**TG 16:0_40:6**

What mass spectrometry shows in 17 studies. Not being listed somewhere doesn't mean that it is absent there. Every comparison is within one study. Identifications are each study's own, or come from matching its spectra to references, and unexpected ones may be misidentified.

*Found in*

blood plasma (Homo sapiens) | 4 studies
liver (Mus musculus) | 2 studies
blood serum (Homo sapiens) | 1 study
umbilical cord blood plasma (Homo sapiens) | 1 study
MCF-7 cells (Homo sapiens) | 1 study
T-47D cells (Homo sapiens) | 1 study
feces (Homo sapiens) | 1 study
A549 cells (Homo sapiens) | 1 study
T3M4 cells (Homo sapiens) | 1 study
bone marrow-derived macrophages (Mus musculus) | 1 study
liver tumor (Mus musculus) | 1 study
blood plasma (Mus musculus) | 1 study
white adipose tissue (Myotis lucifugus) | 1 study
liver (Rattus norvegicus) | 1 study

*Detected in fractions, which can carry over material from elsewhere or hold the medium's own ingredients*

SH-SY5Y cells, endolysosomes (Homo sapiens) | 1 study

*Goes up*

plasma of mice bearing A375 human melanoma xenografts | long-chain triglyceride ketogenic diet vs control diet | 2.1× (n=11)
plasma of mice bearing A375 human melanoma xenografts | LCT-MCT ketogenic diet vs control diet | 1.7× (n=10)
plasma of mice bearing WM3000 human melanoma xenografts | long-chain triglyceride ketogenic diet vs control diet | 2.9× (n=12)
plasma of mice bearing WM3000 human melanoma xenografts | LCT-MCT ketogenic diet vs control diet | 3.2× (n=12)
bone marrow-derived macrophages from male C57BL/6J mice | acetylated LDL preload vs untreated | 18× (n=4)
bone marrow-derived macrophages from male C57BL/6J mice | TLR3 ligand (48 h) vs untreated | 29× (n=4)
bone marrow-derived macrophages from male C57BL/6J mice | TLR4 ligand (48 h) vs untreated | 47× (n=4)
bone marrow-derived macrophages from male C57BL/6J mice | TLR3 ligand (48 h) vs no ligand, both preloaded with acetylated LDL | 4.3× (n=4); this study has 2 more such comparisons
bone marrow-derived macrophages differentiated in culture from C57BL/6J mice | TLR3 ligand (24 h) vs untreated | 6.5× (n=4)
bone marrow-derived macrophages differentiated in culture from C57BL/6J mice | TLR4 ligand (24 h) vs untreated | 3.9× (n=4)
bone marrow-derived macrophages differentiated in culture from C57BL/6J mice | TLR3 ligand (48 h) vs untreated | 26× (n=4)
bone marrow-derived macrophages differentiated in culture from C57BL/6J mice | TLR4 ligand (48 h) vs untreated | 13× (n=4)
bone marrow-derived macrophages differentiated in culture from C57BL/6J mice | TLR7 ligand (48 h) vs untreated | 2.6× (n=4)
bone marrow-derived macrophages from C57BL/6J mice | TLR2 ligand (48 h) vs untreated | 1.5× (n=4)
bone marrow-derived macrophages from C57BL/6J mice | TLR3 ligand (48 h) vs untreated | 48× (n=4)
bone marrow-derived macrophages from C57BL/6J mice | TLR4 ligand (48 h) vs untreated | 18× (n=4)
bone marrow-derived macrophages from C57BL/6J mice | TLR7 ligand (48 h) vs untreated | 8.9× (n=4); this study has 2 more such comparisons
bone marrow-derived macrophages from C57BL/6J mice, wild-type | interferon-gamma vs untreated | 2.3× (n=4)
bone marrow-derived macrophages from C57BL/6J mice, wild-type | TLR3 ligand vs untreated | 15× (n=4)
bone marrow-derived macrophages from C57BL/6J mice, wild-type | TLR4 ligand vs untreated | 5.5× (n=4)
bone marrow-derived macrophages from C57BL/6J mice, wild-type | TLR4 ligand plus interferon-gamma vs untreated | 20× (n=4)
bone marrow-derived macrophages from C57BL/6J mice, IFNAR knockout | TLR4 ligand plus interferon-gamma vs untreated, in IFNAR knockout cells | 27× (n=4)
liver of adult male C57BL/6N mice | high fat diet vs control diet, both PBS injected | 11× (n=4)
human MCF-7 breast cancer cells | giredestrant (7 days) vs DMSO | 3.1× (n=4)
human MCF-7 breast cancer cells | giredestrant (14 days) vs DMSO | 2× (n=4)
human MCF-7 breast cancer cells | giredestrant (1 nM, 7 days) vs DMSO | 3.5× (n=4)
human MCF-7 breast cancer cells | palbociclib (200 nM, 7 days) vs DMSO | 2.3× (n=4)
human MCF-7 breast cancer cells | giredestrant plus palbociclib (7 days) vs DMSO | 10× (n=4)
human T-47D breast cancer cells | giredestrant (1 nM, 7 days) vs DMSO | 1.8× (n=4)
human T-47D breast cancer cells | palbociclib (200 nM, 7 days) vs DMSO | 1.5× (n=4)
human T-47D breast cancer cells | giredestrant plus palbociclib (7 days) vs DMSO | 2× (n=4)

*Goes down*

bone marrow-derived macrophages from male C57BL/6J mice | TLR9 ligand (48 h) vs untreated | 1.6× (n=4)